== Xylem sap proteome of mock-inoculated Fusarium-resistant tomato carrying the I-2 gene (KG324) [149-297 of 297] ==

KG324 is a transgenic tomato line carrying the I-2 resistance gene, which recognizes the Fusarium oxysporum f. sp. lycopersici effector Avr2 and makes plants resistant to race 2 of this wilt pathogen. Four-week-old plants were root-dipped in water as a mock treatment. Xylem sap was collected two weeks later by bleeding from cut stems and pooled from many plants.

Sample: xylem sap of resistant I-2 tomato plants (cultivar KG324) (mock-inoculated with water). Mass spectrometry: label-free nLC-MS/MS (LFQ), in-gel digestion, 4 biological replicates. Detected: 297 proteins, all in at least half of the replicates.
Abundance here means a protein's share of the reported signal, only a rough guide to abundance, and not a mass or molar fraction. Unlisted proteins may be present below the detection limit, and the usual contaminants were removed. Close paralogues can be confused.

rank	id	protein name	share (%)
149	K4BYG6	Glyceraldehyde-3-phosphate dehydrogenase	0.054
150	K4CHZ2	Uncharacterized protein	0.053
151	K4BCJ8	Patatin	0.052
152	K4DH42	Uncharacterized protein	0.052
153	K4BQ58	Uncharacterized protein	0.052
154	K4BX34	Fructose-bisphosphate aldolase	0.052
155	K4CGA2	Uncharacterized protein	0.051
156	K4B533	Uncharacterized protein	0.051
157	K4CIG7	Uncharacterized protein	0.05
158	K4B553	Ferredoxin--NADP reductase	0.049
159	K4CEP2	Uncharacterized protein	0.049
160	K4BAP4	Uncharacterized protein	0.048
161	K4BAZ4	Peroxidase	0.048
162	P32045	Pathogenesis-related protein P2	0.048
163	K4D358	Uncharacterized protein	0.047
164	K4BAP9	Ferredoxin--NADP reductase	0.046
165	Q08304	Polyphenol oxidase B, chloroplastic	0.045
166	K4BCJ6	Peroxidase	0.045
167	K4CW40	Malate dehydrogenase	0.043
168	K4CDN1	Uncharacterized protein	0.043
169	K4CWL0	Uncharacterized protein	0.04
170	K4B172	Uncharacterized protein	0.039
171	K4D9N5	Xyloglucan endotransglucosylase/hydrolase	0.038
172	K4B215	Uncharacterized protein	0.037
173	K4CAF9	Carboxypeptidase	0.037
174	K4DHE9	Uncharacterized protein	0.037
175	TCTP	Translationally-controlled tumor protein homolog	0.036
176	K4B273	Uncharacterized protein	0.036
177	K4BDC7	Uncharacterized protein	0.036
178	K4CRB9	Uncharacterized protein	0.035
179	K4AYV3	Uncharacterized protein	0.035
180	K4DBV2	Uncharacterized protein	0.033
181	K4CBC8	Uncharacterized protein	0.032
182	K4C8H3	Uncharacterized protein	0.032
183	K4B7U9	Uncharacterized protein	0.032
184	K4AY49	Uncharacterized protein	0.032
185	K4CLE1	Uncharacterized protein	0.031
186	K4AXX2	Uncharacterized protein	0.031
187	CHI14	Basic endochitinase	0.031
188	K4CK47	Aspartate aminotransferase	0.029
189	K4BQ85	Uncharacterized protein	0.029
190	K4BF11	Peroxidase	0.029
191	SBPase	Chloroplast sedoheptulose-1,7-bisphosphatase	0.028
192	K4D804	Uncharacterized protein	0.027
193	K4ATJ4	Peptidyl-prolyl cis-trans isomerase	0.027
194	K4D1W4	Peroxidase	0.026
195	K4CLQ7	Uncharacterized protein	0.026
196	K4CFC3	Uncharacterized protein	0.025
197	K4BPK4	Uncharacterized protein	0.024
198	K4D3L0	Peroxidase	0.023
199	K4BNM3	Uncharacterized protein	0.023
200	K4D5H3	Peroxidase	0.023
201	K4D389	Uncharacterized protein	0.022
202	NP24-I	Osmotin-like protein NP24-I	0.022
203	K4CH57	Uncharacterized protein	0.022
204	K4B2L1	Uncharacterized protein	0.02
205	K4C726	Uncharacterized protein	0.02
206	K4DHT7	Carboxypeptidase	0.02
207	K4BRG8	Uncharacterized protein	0.019
208	K4D3E4	Fructose-bisphosphate aldolase	0.019
209	K4C994	Uncharacterized protein	0.019
210	K4B989	Uncharacterized protein	0.018
211	LeXET2	Xyloglucan endotransglucosylase/hydrolase	0.018
212	Q8GT30	Dihydrolipoyl dehydrogenase	0.018
213	K4CMQ6	Uncharacterized protein	0.017
214	K4BDB7	Uncharacterized protein	0.017
215	K4CX04	Uncharacterized protein	0.017
216	K4BQ22	Uncharacterized protein	0.016
217	K4CGQ4	Uncharacterized protein	0.016
218	K4BPB8	Uncharacterized protein	0.016
219	K4BMW0	Uncharacterized protein	0.015
220	K4B3Y3	Uncharacterized protein	0.015
221	K4DCX9	Uncharacterized protein	0.015
222	TD2	Threonine dehydratase 2 biosynthetic, chloroplastic	0.015
223	K4BKF6	Aldose 1-epimerase	0.014
224	K4D3V6	Uncharacterized protein	0.014
225	K4CWP2	Beta-galactosidase	0.014
226	K4BVG7	Uncharacterized protein	0.013
227	K4DDL2	Uncharacterized protein	0.013
228	K4B8T1	Uncharacterized protein	0.012
229	K4B469	Uncharacterized protein	0.012
230	K4BAW0	Fructose-bisphosphate aldolase	0.012
231	K4CFD4	Aconitate hydratase	0.012
232	K4DD05	Uncharacterized protein	0.012
233	K4CCK4	Uncharacterized protein	0.011
234	K4C095	Uncharacterized protein	0.011
235	K4BD54	Peroxidase	0.011
236	K4BUA1	Uncharacterized protein	0.01
237	K4BI68	Uncharacterized protein	0.01
238	K4CRS5	Uncharacterized protein	0.0099
239	K4B088	Uncharacterized protein	0.0094
240	K4BIL3	Uncharacterized protein	0.0092
241	K4BE44	Uncharacterized protein	0.0088
242	SODCP.2	Superoxide dismutase [Cu-Zn], chloroplastic	0.0086
243	K4C6W9	Uncharacterized protein	0.0084
244	K4CM66	Uncharacterized protein	0.0082
245	K4D9Q9	Carboxypeptidase	0.0082
246	K4CPT2	Trehalase	0.0081
247	K4B3X5	Uncharacterized protein	0.008
248	K4BAZ3	Peroxidase	0.008
249	PSBP	Oxygen-evolving enhancer protein 2, chloroplastic	0.0076
250	Cel1	Endoglucanase	0.0075
251	K4BV68	Uncharacterized protein	0.0074
252	K4D601	Uncharacterized protein	0.0072
253	K4CYB7	Uncharacterized protein	0.0072
254	K4BEX5	Uncharacterized protein	0.0071
255	K4CB67	Carboxypeptidase	0.007
256	K4C757	alpha-1,2-Mannosidase	0.0065
257	K4CL50	Uncharacterized protein	0.0065
258	sbt4b	SBT4B protein	0.0063
259	K4BUK4	Uncharacterized protein	0.006
260	K4BA95	Thioredoxin reductase	0.0055
261	PR-5x	Osmotin-like protein PR-5x	0.0054
262	K4D1S4	Uncharacterized protein	0.0052
263	AgpL1	Glucose-1-phosphate adenylyltransferase	0.0051
264	K4CCH4	Pectinesterase	0.0049
265	K4BBQ9	Uncharacterized protein	0.0047
266	GPI	Glucose-6-phosphate isomerase	0.0045
267	K4BUA4	Uncharacterized protein	0.0045
268	K4ASX2	Uncharacterized protein	0.0044
269	K4B7P1	Uncharacterized protein	0.0043
270	K4D738	Uncharacterized protein	0.0042
271	P47921	Nucleoside diphosphate kinase	0.0042
272	K4C6L0	Protein disulfide-isomerase	0.004
273	K4DCV3	Malate dehydrogenase	0.0039
274	K4DFX0	Uncharacterized protein	0.0039
275	K4D4G1	Uncharacterized protein	0.0037
276	LOC101268410	glucan endo-1,3-beta-D-glucosidase	0.0037
277	K4BB24	Uncharacterized protein	0.0036
278	K4DA02	Uncharacterized protein	0.0034
279	LOC100191128	Beta-glucosidase 08	0.0032
280	K4DEV1	Uncharacterized protein	0.0031
281	K4BJU1	Uncharacterized protein	0.003
282	K4C6V9	Uncharacterized protein	0.0028
283	K4C455	Uncharacterized protein	0.0027
284	K4AXP3	Uncharacterized protein	0.0025
285	K4AYP9	Uncharacterized protein	0.0023
286	K4C3U1	Uncharacterized protein	0.0021
287	K4BPJ4	Uncharacterized protein	0.0019
288	Q42882	Glucose-1-phosphate adenylyltransferase small subunit, chloroplastic	0.0019
289	CAT1	Catalase isozyme 1	0.0017
290	XTH1	Probable xyloglucan endotransglucosylase/hydrolase 1	0.0016
291	K4B8E7	Uncharacterized protein	0.0015
292	K4BK30	Uncharacterized protein	0.0014
293	K4D9R9	Uncharacterized protein	0.0013
294	K4BBM6	Peroxidase	0.001
295	K4CX24	Uncharacterized protein	0.001
296	K4C0T5	Peroxidase	0.00094
297	K4B375	Uncharacterized protein	0.00045